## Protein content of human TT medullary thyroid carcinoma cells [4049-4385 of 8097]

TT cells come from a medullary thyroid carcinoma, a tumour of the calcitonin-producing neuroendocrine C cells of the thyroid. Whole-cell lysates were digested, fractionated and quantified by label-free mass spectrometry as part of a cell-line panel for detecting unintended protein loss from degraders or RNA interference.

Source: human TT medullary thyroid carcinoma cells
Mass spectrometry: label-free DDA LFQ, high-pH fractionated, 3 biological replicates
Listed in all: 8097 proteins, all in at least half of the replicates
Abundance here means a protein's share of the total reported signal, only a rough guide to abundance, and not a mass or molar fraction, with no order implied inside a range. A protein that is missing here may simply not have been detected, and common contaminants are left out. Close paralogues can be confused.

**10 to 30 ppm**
A1CF
ABCC8
ABHD17A
ACP6
ADAM17
AFG2A
AGGF1
AGPAT3
ALG11
AMIGO2
ANAPC4
ANAPC5
ANKH
ANKS1A
APIP
ARHGEF18
ARHGEF28
ARL6IP4
ASF1A
ATF7IP
BABAM1
BAG1
BCL7C
BRAT1
BRD3
BUD13
BUD31
C11orf68
C1S
C2orf49
CACTIN
CALCOCO2
CAMLG
CBFB
CCDC43
CD46
CDK4
CDKN1B
CELF4
CEP97
CGGBP1
CHAF1A
CHMP3
CHTF18
CIAO3
CLN5
CNNM4
CNOT7
COMMD2
COMMD3
COMMD4
COMTD1
COQ3
CPT1C
CRACD
CRIP1
CUL7
CYP4X1
CYSTM1
DAXX
DCP1B
DDI2
DHFR
DHRS7B
DIPK2A
DNAJB14
DNMBP
DOCK6
DPCD
DRAP1
DTNB
DUS3L
DYNC1I1
EBAG9
ECHDC3
EGLN1
EHMT1
EI24
ELP2
ELP3
EPDR1
ERCC4
ERI3
EXPH5
FAM136A
FAM234B
FAM8A1
FBXL18
FDX1
FHIP2A
FMOD
FNTA
FUCA2
GALNT16
GALNT7
GCA
GCLM
GDF15
GGA1
GK/GK3
GOLGA7
GOLPH3L
GORAB
GPRC5C
GRAMD1A
GRP
GTSF1
HDAC6
HECTD3
HELZ
HGD
HIGD2A
HIKESHI
HIRIP3
HNMT
HPSE
HSF1
IFIT5
INCENP
INTS12
INTS9
IPO13
IPO8
IRF3
ISCU
ITM2C
JAM3
KBTBD11
KDSR
KIF14
KNOP1
KYAT3
LAMC2
LCMT1
LDB1
LLGL1
LMCD1
LMF2
LONRF2
LRCH1
MAEA
MAGEA1
MAGT1
MAL2
MAP2K3
MAP4K2
MAP6
MARS2
MED16
MED27
MEST
MFGE8
MICU2
MIF4GD
MIX23
MRPL30
MRPL34
MRPS11
MRRF
MSI1
MSL1
MSRA
MTERF4
MTNAP1
MYO5C
MYO9B
NAA16
NCAPG2
NCK1
NCOA2
NDE1
NDUFAF6
NIPA1
NKIRAS2
NMI
NOL4L
NOP9
NPEPL1
NRP1
NRXN3
NSD3
NT5C3B
NTHL1
NUBP1
NUDT4B
OSTC
OSTF1
P3H3
PARP4
PARP9
PCBD2
PDK1
PDK3
PDLIM7
PEDS1
PET100
PEX16
PHC1
PHF8
PICK1
PIGG
PIKFYVE
PIP4K2B
PIP4P2
PITPNC1
PLA2G15
PLK1
PLSCR1
PODN
POLA2
POLR2L
PPM1H
PPP1R2
PPP6R2
PRIM2
PRKAB1
PROS1
PRPF38A
PRPSAP1
PRR12
PRRC2B
PSME3IP1
PSMG1
PSMG3
PTCD1
PTGR1
PTPMT1
PYGL
QRICH1
RAB22A
RAB24
RAB3B
RAB3C
RAB43
RAB9A
RAP2B
RASA1
RBBP9
RBM19
RCOR3
RFX5
RHOB
RHOC
RIDA
RLIG1
RNASEH2B
RNASET2
RNF31
RPL22L1
RPL37A
RRAS2
RSBN1L
RTKN
SAAL1
SALL1
SAMD4B
SAP130
SCAF4
SCG5
SCO2
SDE2
SELENOI
SELENOS
SELENOT
SEMA4B
SH3BGRL3
SLC25A17
SLC25A25
SLC25A35
SLC30A6
SLC39A10
SLC39A4
SLC39A6
SLU7
SMARCAL1
SNCB
SNX14
SPAG5
SPATS2
SPECC1
SPOCK1
STAM2
STAT5B
STK4
SUDS3
SUOX
SURF6
SUZ12
SVIP
SZRD1
TAF2
TAF6
TAOK2
TARBP2
TBC1D10B
TBC1D23
TBC1D9B
TBPL1
TCEAL3
TESC
THBS3
TIMMDC1
TK1
TM7SF3
TMED8
TMEM131
TMTC3
TNIK
TNS3
TP53BP2
TRABD
TRAPPC2L
TRIM56
TSPAN13
TSPAN3
TSPAN8
UBE2H
UBL5
UBR3
URI1
VIPAS39
VPS72
VPS8
WBP2
WWOX
XPNPEP3
YEATS4
YIF1A
YY1
ZC2HC1A
ZFYVE16
ZMIZ2
ZNF22
ZNF609
ZNF768
ZRANB2
ZYG11B